# metF 5,10-methylenetetrahydrofolate reductase, Escherichia coli

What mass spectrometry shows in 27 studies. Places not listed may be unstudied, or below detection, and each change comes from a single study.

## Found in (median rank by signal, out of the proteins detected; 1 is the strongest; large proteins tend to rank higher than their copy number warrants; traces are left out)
• cultured cells	#380 of 1600 (24 studies, middle half 310 to 740)
• biofilm	#1700 of 2500 (1 study)

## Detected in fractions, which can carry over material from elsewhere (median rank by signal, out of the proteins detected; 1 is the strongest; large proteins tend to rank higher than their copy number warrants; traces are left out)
• cultured cells, protein aggregates	#220 of 2400 (1 study)
• cultured cells, soluble fraction	#240 of 2100 (1 study)
• cultured cells, insoluble fraction	#440 of 2100 (1 study)

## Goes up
• Escherichia coli K-12 cells | norvaline added vs no addition, editing-deficient IleRS with clpB deletion | 2.1× (n=4)
• Escherichia coli K-12 cells | norvaline added vs no addition, editing-deficient IleRS | 2.2× (n=4)
• Escherichia coli K-12 DH5α cells grown in M9LB medium | early stationary phase vs exponential phase | 4.7× (n=3)
• OOPS interphase (protein-RNA adducts) from UV-cross-linked Escherichia coli K-12 DH5α cells grown in M9LB medium | early stationary phase vs exponential phase | 2.2× (n=3)
• Escherichia coli K-12 MG1655 cells grown in Gutnick minimal medium and nitrogen-starved for 24 h | hfq deletion vs wild type | 4.4× (n=3)
• Escherichia coli clinical isolate FI14 cultures in LB medium | recA deletion vs wild type, both treated with ciprofloxacin | 3.3× (n=6)
• formatotrophic engineered Escherichia coli strains carrying a mevalonate pathway plasmid, grown on formate and glucose | K4M-derived strains (cnFDH) vs K4e parent (psFDH), during mevalonate production | 3.1× (n=4)
• engineered formatotrophic Escherichia coli K4 strains carrying the mevalonate pathway plasmid | K4M* strain vs K4e parental strain, during mevalonate production | 2.4× (n=4)
• engineered formatotrophic Escherichia coli K4 strains carrying the mevalonate pathway plasmid | evolved K4Me1 vs K4e parental strain, during mevalonate production | 3× (n=4)
• engineered formatotrophic Escherichia coli K4 strains carrying the mevalonate pathway plasmid | evolved K4Me2 vs K4e parental strain, during mevalonate production | 5.1× (n=4)
• engineered formatotrophic Escherichia coli K4 strains | evolved K4Me2 vs K4e parental strain | 1.6× (n=3)
• soluble fraction of E. coli delta metC cells grown in minimal medium to stationary phase | Resc4 expression vs natural metC expression | 3.6× (n=3)

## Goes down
• uropathogenic Escherichia coli CFT073 cells grown in MOPS glucose minimal medium | fur deletion vs wild type, anaerobic growth | 1.7× (n=3)
• uropathogenic Escherichia coli CFT073 cells grown in MOPS glucose minimal medium | fur ryhB double deletion vs wild type, anaerobic growth | 1.8× (n=3)
• Escherichia coli K-12 DH5α cells grown in M9LB medium | exponential phase vs lag phase | 1.9× (n=3)
• Escherichia coli K-12 MG1655 cells grown in Gutnick minimal medium and nitrogen-starved for 24 h | sdsR deletion vs wild type | 1.9× (n=3)
• Escherichia coli K-12 MG1655 cultures | lon E240K suppressor vs rnpA49 parent, both at 30 C | 1.3× (n=2)
• Escherichia coli K-12 MG1655 cultures | lon E240K suppressor vs rnpA49 parent, both at 40 C | 1.5× (n=2)
• Escherichia coli K-12 MG1655 cultures | 5x rnpA49 amplification vs rnpA49 parent, both at 40 C | 2.1× (n=2)
• Escherichia coli BW25113 cells grown in M9 minimal medium | glucose plus casamino acids vs glucose only, wild type | 72× (n=3)
• Escherichia coli BW25113 cells grown in M9 minimal medium | glucose plus casamino acids vs glucose only, argR deletion | 150× (n=3)
• Escherichia coli cells grown in M9 minimal medium | glucose plus casamino acids vs glucose only, strain LY177 | 26× (n=3)
• engineered E. coli strain MX203 cultures | 0.05 mM IPTG vs no IPTG, phaB plasmid | 1.6× (n=3)